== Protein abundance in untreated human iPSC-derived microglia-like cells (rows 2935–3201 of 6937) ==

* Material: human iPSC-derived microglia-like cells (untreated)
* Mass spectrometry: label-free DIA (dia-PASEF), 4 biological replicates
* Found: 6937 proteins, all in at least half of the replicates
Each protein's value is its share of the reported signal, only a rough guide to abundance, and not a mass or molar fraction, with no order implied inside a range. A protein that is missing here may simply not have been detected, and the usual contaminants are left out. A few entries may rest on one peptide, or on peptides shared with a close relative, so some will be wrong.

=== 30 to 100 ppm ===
Gene	Protein name
AAAS	Aladin
AARS2	Alanine--tRNA ligase, mitochondrial
ABCD3	ATP-binding cassette sub-family D member 3
ACACA	Acetyl-CoA carboxylase 1
ACSL5	Long-chain-fatty-acid--CoA ligase 5
ADRM1	Proteasomal ubiquitin receptor ADRM1
AFG2A	ATPase family gene 2 protein homolog A
ANKHD1	Ankyrin repeat and KH domain-containing protein 1
AP1S1	AP-1 complex subunit sigma-1A
AP5M1	AP-5 complex subunit mu-1
ARID1A	AT-rich interactive domain-containing protein 1A
ARMC1	Armadillo repeat-containing protein 1
ARRDC1	Arrestin domain-containing protein 1
ATG4B	Cysteine protease ATG4B
ATP5PF	ATP synthase peripheral stalk subunit F6, mitochondrial
ATRIP	ATR-interacting protein
BAG2	BAG family molecular chaperone regulator 2
BAG6	Large proline-rich protein BAG6
BAIAP2	BAR/IMD domain-containing adapter protein 2
BID	BH3-interacting domain death agonist
BLOC1S5	Biogenesis of lysosome-related organelles complex 1 subunit 5
BLVRA	Biliverdin reductase A
BMS1	Ribosome biogenesis protein BMS1 homolog
BRIX1	Ribosome biogenesis protein BRX1 homolog
CCDC25	Coiled-coil domain-containing protein 25
CCNK	Cyclin-K
CD300LF	CMRF35-like molecule 1
CDC16	Cell division cycle protein 16 homolog
CDC42BPB	Serine/threonine-protein kinase MRCK beta
CDKN2AIP	CDKN2A-interacting protein
CEP41	Centrosomal protein of 41 kDa
CERT1	Ceramide transfer protein
CIAPIN1	Anamorsin
CLTCL1	Clathrin heavy chain 2
COA6	Cytochrome c oxidase assembly factor 6 homolog
CPSF4	Cleavage and polyadenylation specificity factor subunit 4
CRK	Adapter molecule crk
CSF1R	Macrophage colony-stimulating factor 1 receptor
CSNK1D	Casein kinase I isoform delta
CXCL16	C-X-C motif chemokine 16
CYP20A1	Cytochrome P450 20A1
DBR1	Lariat debranching enzyme
DCAF1	DDB1- and CUL4-associated factor 1
DCTN2	Dynactin subunit 2
DENND10	DENN domain-containing protein 10
DENND4C	DENN domain-containing protein 4C
DHX30	ATP-dependent RNA helicase DHX30
DIS3L2	DIS3-like exonuclease 2
DNAJC5	DnaJ homolog subfamily C member 5
DOCK6	Dedicator of cytokinesis protein 6
DYNLRB2/DYNLRB1	Dynein light chain roadblock-type 2
EBNA1BP2	Probable rRNA-processing protein EBP2
EDF1	Endothelial differentiation-related factor 1
EMD	Emerin
EPN1	Epsin-1
EPX	Eosinophil peroxidase
EXOSC4	Exosome complex component RRP41
FAM76B	Protein FAM76B
FARS2	Phenylalanine--tRNA ligase, mitochondrial
FBXO22	F-box only protein 22
FKBP10	Peptidyl-prolyl cis-trans isomerase FKBP10
FLNA	Filamin-A
FLNB	Filamin-B
FTSJ3	pre-rRNA 2'-O-ribose RNA methyltransferase FTSJ3
GABPA	GA-binding protein alpha chain
GADD45GIP1	Large ribosomal subunit protein mL64
GAS7	Growth arrest-specific protein 7
GATB	Glutamyl-tRNA(Gln) amidotransferase subunit B, mitochondrial
GHDC	GH3 domain-containing protein
GIT1	ARF GTPase-activating protein GIT1
GLMN	Glomulin
GNL1	Guanine nucleotide-binding protein-like 1
GSTZ1	Maleylacetoacetate isomerase
GTF2B	Transcription initiation factor IIB
GTF3C5	General transcription factor 3C polypeptide 5
GTPBP1	GTP-binding protein 1
HDGFL2	Hepatoma-derived growth factor-related protein 2
HLA-H	Putative HLA class I histocompatibility antigen, alpha chain H
HMGN4	High mobility group nucleosome-binding domain-containing protein 4
INTS10	Integrator complex subunit 10
INTS3	Integrator complex subunit 3
ISG15	Ubiquitin-like protein ISG15
ITPA	Inosine triphosphate pyrophosphatase
KCNK6	Potassium channel subfamily K member 6
LIG3	DNA ligase 3
LRCH1	Leucine-rich repeat and calponin homology domain-containing protein 1
LRRC8C	Volume-regulated anion channel subunit LRRC8C
MAIP1	m-AAA protease-interacting protein 1, mitochondrial
MAK16	Protein MAK16 homolog
MAN2A1	Alpha-mannosidase 2
MAP2K6	Dual specificity mitogen-activated protein kinase kinase 6
MAPK6	Mitogen-activated protein kinase 6
MAPKAPK3	MAP kinase-activated protein kinase 3
MARK2	Serine/threonine-protein kinase MARK2
MED14	Mediator of RNA polymerase II transcription subunit 14
METAP2	Methionine aminopeptidase 2
MFAP1	Microfibrillar-associated protein 1
MGAT2	Alpha-1,6-mannosyl-glycoprotein 2-beta-N-acetylglucosaminyltransferase
MILR1	Allergin-1
MORC3	MORC family CW-type zinc finger protein 3
MRPL2	Large ribosomal subunit protein uL2m
MRPS21	Small ribosomal subunit protein bS21m
MRPS24	Small ribosomal subunit protein uS3m
MRPS9	Small ribosomal subunit protein uS9m
MTCH1	Mitochondrial carrier homolog 1
MYBBP1A	Myb-binding protein 1A
NACC1	Nucleus accumbens-associated protein 1
NADK	NAD kinase
NCKIPSD	NCK-interacting protein with SH3 domain
NCLN	BOS complex subunit NCLN
NELFCD	Negative elongation factor C/D
NHP2	H/ACA ribonucleoprotein complex subunit 2
NIPBL	Nipped-B-like protein
NOL9	Polynucleotide 5'-hydroxyl-kinase NOL9
NTMT1	N-terminal Xaa-Pro-Lys N-methyltransferase 1
NUB1	NEDD8 ultimate buster 1
NUDT8	Mitochondrial coenzyme A diphosphatase NUDT8
NUP188	Nucleoporin NUP188
NUP214	Nuclear pore complex protein Nup214
OAS1	2'-5'-oligoadenylate synthase 1
OAS3	2'-5'-oligoadenylate synthase 3
P2RY11	P2Y purinoceptor 11
PAK1IP1	p21-activated protein kinase-interacting protein 1
PARP14	Protein mono-ADP-ribosyltransferase PARP14
PDIA5	Protein disulfide-isomerase A5
PIBF1	Progesterone-induced-blocking factor 1
PIK3CB	Phosphatidylinositol 4,5-bisphosphate 3-kinase catalytic subunit beta isoform
PIP5K1C	Phosphatidylinositol 4-phosphate 5-kinase type-1 gamma
PLEKHF2	Pleckstrin homology domain-containing family F member 2
PLS1	Plastin-1
POLB	DNA polymerase beta
POLR2L	DNA-directed RNA polymerases I, II, and III subunit RPABC5
PPP1R21	Protein phosphatase 1 regulatory subunit 21
PPP3CC	Serine/threonine-protein phosphatase 2B catalytic subunit gamma isoform
PRAM1	PML-RARA-regulated adapter molecule 1
PRKAA2	5'-AMP-activated protein kinase catalytic subunit alpha-2
PSMD10	26S proteasome non-ATPase regulatory subunit 10
PTPN2	Tyrosine-protein phosphatase non-receptor type 2
PTTG1IP	Pituitary tumor-transforming gene 1 protein-interacting protein
RANBP3	Ran-binding protein 3
RANBP9	Ran-binding protein 9
RPF2	Ribosome production factor 2 homolog
RPL26L1	Ribosomal protein uL24-like
RPP30	Ribonuclease P protein subunit p30
RPTOR	Regulatory-associated protein of mTOR
RRP9	U3 small nucleolar RNA-interacting protein 2
SGPP1	Sphingosine-1-phosphate phosphatase 1
SH3PXD2B	SH3 and PX domain-containing protein 2B
SIGLEC5	Sialic acid-binding Ig-like lectin 5
SLC17A5	Sialin
SLC27A4	Long-chain fatty acid transport protein 4
SLC29A1	Equilibrative nucleoside transporter 1
SLC2A3	Solute carrier family 2, facilitated glucose transporter member 3
SLC30A1	Proton-coupled zinc antiporter SLC30A1
SLC43A2	Large neutral amino acids transporter small subunit 4
SLC7A7	Y+L amino acid transporter 1
SLC8B1	Mitochondrial sodium/calcium exchanger protein
SMARCB1	SWI/SNF-related matrix-associated actin-dependent regulator of chromatin subfamily B member 1
SMIM12	Small integral membrane protein 12
SMPD4	Sphingomyelin phosphodiesterase 4
SRBD1	S1 RNA-binding domain-containing protein 1
SRGN	Serglycin
STAMBP	STAM-binding protein
STAT2	Signal transducer and activator of transcription 2
TBC1D8	TBC1 domain family member 8
TBK1	Serine/threonine-protein kinase TBK1
THEM6	Protein THEM6
THNSL1	Threonine synthase-like 1
TMA7	Translation machinery-associated protein 7
TMEM106A	Transmembrane protein 106A
TOMM20	Mitochondrial import receptor subunit TOM20 homolog
TOR1B	Torsin-1B
TPD52	Tumor protein D52
TRIQK	Triple QxxK/R motif-containing protein
TRPM2	Transient receptor potential cation channel subfamily M member 2
TSG101	Tumor susceptibility gene 101 protein
TUBGCP2	Gamma-tubulin complex component 2
TVP23C	Golgi apparatus membrane protein TVP23 homolog C
TXNL4A	Thioredoxin-like protein 4A
UBE2D1/UBE2D4	Ubiquitin-conjugating enzyme E2 D1
UBE2O	(E3-independent) E2 ubiquitin-conjugating enzyme
UBFD1	Ubiquitin domain-containing protein UBFD1
UBL5	Ubiquitin-like protein 5
UBR5	E3 ubiquitin-protein ligase UBR5
UQCC2	Ubiquinol-cytochrome c reductase complex assembly factor 2
UTRN	Utrophin
VIPAS39	Spermatogenesis-defective protein 39 homolog
VPS13A	Intermembrane lipid transfer protein VPS13A
VWA5A	von Willebrand factor A domain-containing protein 5A
WDR3	WD repeat-containing protein 3
WDR33	pre-mRNA 3' end processing protein WDR33
XAB2	Pre-mRNA-splicing factor SYF1
XPNPEP3	Xaa-Pro aminopeptidase 3
XRCC1	DNA repair protein XRCC1
ZNF326	DBIRD complex subunit ZNF326

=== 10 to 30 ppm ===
Gene name	Protein name
AGFG1	Arf-GAP domain and FG repeat-containing protein 1
ANKRD50	Ankyrin repeat domain-containing protein 50
APOBR	Apolipoprotein B receptor
ARL15	ADP-ribosylation factor-like protein 15
BCL10	B-cell lymphoma/leukemia 10
BYSL	Bystin
CERS2	Ceramide synthase 2
CLN6	Ceroid-lipofuscinosis neuronal protein 6
CMC2	COX assembly mitochondrial protein 2 homolog
COX5A	Cytochrome c oxidase subunit 5A, mitochondrial
DCTN6	Dynactin subunit 6
DDX47	Probable ATP-dependent RNA helicase DDX47
DMXL1	DmX-like protein 1
DYNLT1	Dynein light chain Tctex-type 1
EHBP1L1	EH domain-binding protein 1-like protein 1
EMC4	ER membrane protein complex subunit 4
EPS8	Epidermal growth factor receptor kinase substrate 8
EXOSC9	Exosome complex component RRP45
GPAT3	Glycerol-3-phosphate acyltransferase 3
HSPBP1	Hsp70-binding protein 1
IAH1	Isoamyl acetate-hydrolyzing esterase 1 homolog
IL1RAP	Interleukin-1 receptor accessory protein
IPO8	Importin-8
JAK1	Tyrosine-protein kinase JAK1
KMT2D	Histone-lysine N-methyltransferase 2D
LARP4B	La-related protein 4B
LARS2	Leucine--tRNA ligase, mitochondrial
LMF2	Lipase maturation factor 2
MALT1	Mucosa-associated lymphoid tissue lymphoma translocation protein 1
MARK3	MAP/microtubule affinity-regulating kinase 3
MCM6	DNA replication licensing factor MCM6
MDP1	Magnesium-dependent phosphatase 1
MECP2	Methyl-CpG-binding protein 2
METTL1	tRNA (guanine-N(7)-)-methyltransferase
MRPL27	Large ribosomal subunit protein bL27m
MRPS17	Small ribosomal subunit protein uS17m
NDUFA1	NADH dehydrogenase [ubiquinone] 1 alpha subcomplex subunit 1
NDUFB11	NADH dehydrogenase [ubiquinone] 1 beta subcomplex subunit 11, mitochondrial
NEK6	Serine/threonine-protein kinase Nek6
NME2P1	Putative nucleoside diphosphate kinase
NUCB1	Nucleobindin-1
NUDT9	ADP-ribose pyrophosphatase, mitochondrial
OSBPL1A	Oxysterol-binding protein-related protein 1
OTC	Ornithine transcarbamylase, mitochondrial
OTUD6B	Deubiquitinase OTUD6B
P3H4	Endoplasmic reticulum protein SC65
PDXP	Chronophin
PSTPIP1	Proline-serine-threonine phosphatase-interacting protein 1
RGS12	Regulator of G-protein signaling 12
S100A8	Protein S100-A8
SEC16A	Protein transport protein Sec16A
SHC1	SHC-transforming protein 1
SMCHD1	Structural maintenance of chromosomes flexible hinge domain-containing protein 1
SON	Protein SON
STING1	Stimulator of interferon genes protein
TACO1	Translational activator of cytochrome c oxidase 1
TBC1D1	TBC1 domain family member 1
TMEM243	Transmembrane protein 243
TMEM35B	Transmembrane protein 35B
TSPAN14	Tetraspanin-14
UBE2Z	Ubiquitin-conjugating enzyme E2 Z
UGGT2	UDP-glucose:glycoprotein glucosyltransferase 2
USP8	Ubiquitin carboxyl-terminal hydrolase 8
VCPIP1	Deubiquitinating protein VCPIP1
VHL	von Hippel-Lindau disease tumor suppressor
VPS28	Vacuolar protein sorting-associated protein 28 homolog
WAPL	Wings apart-like protein homolog
WDR12	Ribosome biogenesis protein WDR12
WDR36	WD repeat-containing protein 36
WDR70	WD repeat-containing protein 70
XPO4	Exportin-4
ZFYVE26	Zinc finger FYVE domain-containing protein 26